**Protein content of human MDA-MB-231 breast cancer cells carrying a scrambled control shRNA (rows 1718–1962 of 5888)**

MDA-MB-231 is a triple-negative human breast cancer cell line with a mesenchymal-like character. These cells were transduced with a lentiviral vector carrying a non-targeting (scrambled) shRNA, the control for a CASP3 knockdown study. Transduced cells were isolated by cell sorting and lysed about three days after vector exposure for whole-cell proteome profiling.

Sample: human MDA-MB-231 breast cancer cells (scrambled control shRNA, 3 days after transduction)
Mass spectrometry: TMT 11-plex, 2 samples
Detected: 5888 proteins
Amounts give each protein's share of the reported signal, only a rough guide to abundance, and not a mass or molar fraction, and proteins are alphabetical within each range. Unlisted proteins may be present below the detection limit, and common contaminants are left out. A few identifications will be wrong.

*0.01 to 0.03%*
ABHD10 Palmitoyl-protein thioesterase ABHD10, mitochondrial
ABR Active breakpoint cluster region-related protein
ACAD9 Complex I assembly factor ACAD9, mitochondrial
ACADSB Short/branched chain specific acyl-CoA dehydrogenase, mitochondrial
ACYP1 Acylphosphatase-1
AGK Acylglycerol kinase, mitochondrial
AJUBA LIM domain-containing protein ajuba
ANAPC7 Anaphase-promoting complex subunit 7
APBB1IP Amyloid beta A4 precursor protein-binding family B member 1-interacting protein
APRT Adenine phosphoribosyltransferase
ARAP1 Arf-GAP with Rho-GAP domain, ANK repeat and PH domain-containing protein 1
ARFGAP2 ADP-ribosylation factor GTPase-activating protein 2
ARFIP1 Arfaptin-1
ARHGAP17 Rho GTPase-activating protein 17
ARHGEF18 Rho guanine nucleotide exchange factor 18
ARPC1A Actin-related protein 2/3 complex subunit 1A
ARPC5L Actin-related protein 2/3 complex subunit 5-like protein
ASS1 Argininosuccinate synthase
ATL3 Atlastin-3
ATP5F1D ATP synthase F(1) complex subunit delta, mitochondrial
ATP6V1G1 V-type proton ATPase subunit G 1
BACC1 BPTF-associated chromatin complex component 1
BCAR3 Breast cancer anti-estrogen resistance protein 3
BCL10 B-cell lymphoma/leukemia 10
BIN1 Myc box-dependent-interacting protein 1
BZW2 eIF5-mimic protein 1
CAMK2G Calcium/calmodulin-dependent protein kinase type II subunit gamma
CC2D1B Coiled-coil and C2 domain-containing protein 1B
CCDC9 Coiled-coil domain-containing protein 9
CD14 Monocyte differentiation antigen CD14
CD55 Complement decay-accelerating factor
CDC27 Cell division cycle protein 27 homolog
CDCA8 Borealin
CDCP1 CUB domain-containing protein 1
CDK2 Cyclin-dependent kinase 2
CLNS1A Methylosome subunit pICln
CLPB Mitochondrial disaggregase
CLUH Clustered mitochondria protein homolog
CNPY3 Protein canopy homolog 3
COA7 Cytochrome c oxidase assembly factor 7
COX5B Cytochrome c oxidase subunit 5B, mitochondrial
CPSF2 Cleavage and polyadenylation specificity factor subunit 2
CRKL Crk-like protein
CRYZL1 Quinone oxidoreductase-like protein 1
CST4 Cystatin-S
CSTB Cystatin-B
CTCF Transcriptional repressor CTCF
CTH Cystathionine gamma-lyase
CTSZ Cathepsin Z
CWC27 Spliceosome-associated protein CWC27 homolog
CYB5R3 NADH-cytochrome b5 reductase 3
CYFIP1 Cytoplasmic FMR1-interacting protein 1
DAP Death-associated protein 1
DAP3 Small ribosomal subunit protein mS29
DCK Deoxycytidine kinase
DEF6 Differentially expressed in FDCP 6 homolog
DENR Density-regulated protein
DIDO1 Death-inducer obliterator 1
DNAJB11 DnaJ homolog subfamily B member 11
DNAJC11 DnaJ homolog subfamily C member 11
DOCK9 Dedicator of cytokinesis protein 9
DUSP3 Dual specificity protein phosphatase 3
ECE1 Endothelin-converting enzyme 1
EFL1 Elongation factor-like GTPase 1
EIF1B Eukaryotic translation initiation factor 1b
EIF2B2 Translation initiation factor eIF2B subunit beta
EIF4A2 Eukaryotic initiation factor 4A-II
ELOB Elongin-B
ERLIN2 Erlin-2
ESF1 ESF1 homolog
EWSR1 RNA-binding protein EWS
FAF1 FAS-associated factor 1
FTL Ferritin light chain
FXR2 RNA-binding protein FXR2
GATD3B Glutamine amidotransferase-like class 1 domain-containing protein 3B, mitochondrial
GCDH Glutaryl-CoA dehydrogenase, mitochondrial
GET3 ATPase GET3
GLB1 Beta-galactosidase
GLUL Glutamine synthetase
GSDME Gasdermin-E
GSTK1 Glutathione S-transferase kappa 1
GTF2E2 Transcription initiation factor IIE subunit beta
H1-5 Histone H1.5
HIBCH 3-hydroxyisobutyryl-CoA hydrolase, mitochondrial
HLA-C HLA class I histocompatibility antigen, C alpha chain
HMGCS1 Hydroxymethylglutaryl-CoA synthase, cytoplasmic
HSD17B12 Very-long-chain 3-oxoacyl-CoA reductase
HYPK Huntingtin-interacting protein K
IDI1 Isopentenyl-diphosphate Delta-isomerase 1
IGBP1 Immunoglobulin-binding protein 1
IL18 Interleukin-18
ILVBL 2-hydroxyacyl-CoA lyase 2
IPO7 Importin-7
IVD Isovaleryl-CoA dehydrogenase, mitochondrial
JPT1 Jupiter microtubule associated homolog 1
KDM1A Lysine-specific histone demethylase 1A
KIF14 Kinesin-like protein KIF14
KLC4 Kinesin light chain 4
LARS2 Leucine--tRNA ligase, mitochondrial
LIMS1 LIM and senescent cell antigen-like-containing domain protein 1
LOXL2 Lysyl oxidase homolog 2
LRRC40 Leucine-rich repeat-containing protein 40
LSM14A Protein LSM14 homolog A
LSM14B Protein LSM14 homolog B
LUC7L Putative RNA-binding protein Luc7-like 1
LYPLA2 Acyl-protein thioesterase 2
MAGOH Protein mago nashi homolog
MAP4K4 Mitogen-activated protein kinase kinase kinase kinase 4
MAPK1 Mitogen-activated protein kinase 1
MARK2 Serine/threonine-protein kinase MARK2
ME1 NADP-dependent malic enzyme
MELTF Melanotransferrin
MIA2 Melanoma inhibitory activity protein 2
MICALL1 MICAL-like protein 1
MMP14 Matrix metalloproteinase-14
MRPL12 Large ribosomal subunit protein bL12m
MRPL14 Large ribosomal subunit protein uL14m
MRPL15 Large ribosomal subunit protein uL15m
MRPL17 Large ribosomal subunit protein bL17m
MRPL24 Large ribosomal subunit protein uL24m
MRPL37 Large ribosomal subunit protein mL37
MRPL39 Large ribosomal subunit protein mL39
MRTO4 mRNA turnover protein 4 homolog
MTIF2 Translation initiation factor IF-2, mitochondrial
MVB12A Multivesicular body subunit 12A
NADK2 NAD kinase 2, mitochondrial
NAXE NAD(P)H-hydrate epimerase
NCEH1 Neutral cholesterol ester hydrolase 1
NDUFA10 NADH dehydrogenase [ubiquinone] 1 alpha subcomplex subunit 10, mitochondrial
NECAP2 Adaptin ear-binding coat-associated protein 2
NEDD1 Protein NEDD1
NEDD4L E3 ubiquitin-protein ligase NEDD4-like
NEMF Ribosome quality control complex subunit NEMF
NLE1 Notchless protein homolog 1
NME1 Nucleoside diphosphate kinase A
NOP16 Nucleolar protein 16
NOSIP Nitric oxide synthase-interacting protein
NPC2 NPC intracellular cholesterol transporter 2
NUCB2 Nucleobindin-2
NUP35 Nucleoporin NUP35
OCIAD2 OCIA domain-containing protein 2
OSTF1 Osteoclast-stimulating factor 1
PAF1 RNA polymerase II-associated factor 1 homolog
PAFAH1B2 Platelet-activating factor acetylhydrolase IB subunit alpha2
PARD3 Partitioning defective 3 homolog
PARP4 Protein mono-ADP-ribosyltransferase PARP4
PCYOX1 Prenylcysteine oxidase 1
PCYT1A Choline-phosphate cytidylyltransferase A
PCYT2 Ethanolamine-phosphate cytidylyltransferase
PDE12 2',5'-phosphodiesterase 12
PDE1C Dual specificity calcium/calmodulin-dependent 3',5'-cyclic nucleotide phosphodiesterase 1C
PDHX Pyruvate dehydrogenase protein X component, mitochondrial
PDLIM4 PDZ and LIM domain protein 4
PFKM ATP-dependent 6-phosphofructokinase, muscle type
PHLDB2 Pleckstrin homology-like domain family B member 2
PIP4K2A Phosphatidylinositol 5-phosphate 4-kinase type-2 alpha
PKP2 Plakophilin-2
PLIN2 Perilipin-2
PLRG1 Pleiotropic regulator 1
PMM2 Phosphomannomutase 2
PMPCA Mitochondrial-processing peptidase subunit alpha
PNKP Bifunctional polynucleotide phosphatase/kinase
PNPLA6 Patatin-like phospholipase domain-containing protein 6
POLR1C DNA-directed RNA polymerases I and III subunit RPAC1
POLR2E DNA-directed RNA polymerases I, II, and III subunit RPABC1
POR NADPH--cytochrome P450 reductase
PPAN Suppressor of SWI4 1 homolog
PPM1B Protein phosphatase 1B
PPP1R9B Neurabin-2
PPP2CA Serine/threonine-protein phosphatase 2A catalytic subunit alpha isoform
PPP6R3 Serine/threonine-protein phosphatase 6 regulatory subunit 3
PSMB3 Proteasome subunit beta type-3
PSMB7 Proteasome subunit beta type-7
PSMB8 Proteasome subunit beta type-8
PSMD5 26S proteasome non-ATPase regulatory subunit 5
PSMF1 Proteasome inhibitor PI31 subunit
PURA Transcriptional activator protein Pur-alpha
PYM1 Partner of Y14 and mago
RAB11FIP5 Rab11 family-interacting protein 5
RAB13 Ras-related protein Rab-13
RAB2A Ras-related protein Rab-2A
RASA1 Ras GTPase-activating protein 1
RBM10 RNA-binding protein 10
RBM15 RNA-binding protein 15
RBM17 Splicing factor 45
RDH11 Retinol dehydrogenase 11
REEP5 Receptor expression-enhancing protein 5
REXO4 RNA exonuclease 4
RIF1 Telomere-associated protein RIF1
RTCA RNA 3'-terminal phosphate cyclase
S100A4 Protein S100-A4
SAMM50 Sorting and assembly machinery component 50 homolog
SARG Specifically androgen-regulated gene protein
SCAF11 Protein SCAF11
SDF4 45 kDa calcium-binding protein
SEC14L2 SEC14-like protein 2
SEC23A Protein transport protein Sec23A
SEPHS1 Selenide, water dikinase 1
SERPINB8 Serpin B8
SIN3A Paired amphipathic helix protein Sin3a
SLAIN2 SLAIN motif-containing protein 2
SMARCE1 SWI/SNF-related matrix-associated actin-dependent regulator of chromatin subfamily E member 1
SMNDC1 Survival of motor neuron-related-splicing factor 30
SNRPD1 Small nuclear ribonucleoprotein Sm D1
SNU13 NHP2-like protein 1
SNX4 Sorting nexin-4
SP100 Nuclear autoantigen Sp-100
SPAG1 Sperm-associated antigen 1
SPCS2 Signal peptidase complex subunit 2
SRGAP2 SLIT-ROBO Rho GTPase-activating protein 2
SRM Spermidine synthase
STK3 Serine/threonine-protein kinase 3
SUN1 SUN domain-containing protein 1
SUN2 SUN domain-containing protein 2
SUZ12 Polycomb protein SUZ12
SYNE2 Nesprin-2
TAB1 TGF-beta-activated kinase 1 and MAP3K7-binding protein 1
TAGLN Transgelin
TBCE Tubulin-specific chaperone E
TBL2 Transducin beta-like protein 2
TBL3 Transducin beta-like protein 3
TIMM13 Mitochondrial import inner membrane translocase subunit Tim13
TIMM50 Mitochondrial import inner membrane translocase subunit TIM50
TIPRL TIP41-like protein
TK1 Thymidine kinase, cytosolic
TMED9 Transmembrane emp24 domain-containing protein 9
TUBB3 Tubulin beta-3 chain
TXLNG Gamma-taxilin
U2AF1 Splicing factor U2AF 35 kDa subunit
UBL5 Ubiquitin-like protein 5
UFC1 Ubiquitin-fold modifier-conjugating enzyme 1
UHRF1 E3 ubiquitin-protein ligase UHRF1
UMPS Uridine 5'-monophosphate synthase
VPS37B Vacuolar protein sorting-associated protein 37B
VPS45 Vacuolar protein sorting-associated protein 45
WASHC2A WASH complex subunit 2A
WDR46 WD repeat-containing protein 46
WDR74 WD repeat-containing protein 74
XIAP E3 ubiquitin-protein ligase XIAP
YBX3 Y-box-binding protein 3
YME1L1 ATP-dependent zinc metalloprotease YME1L1
YTHDF3 YTH domain-containing family protein 3
YY1 Transcriptional repressor protein YY1
ZC3H4 Zinc finger CCCH domain-containing protein 4
ZNF706 Zinc finger protein 706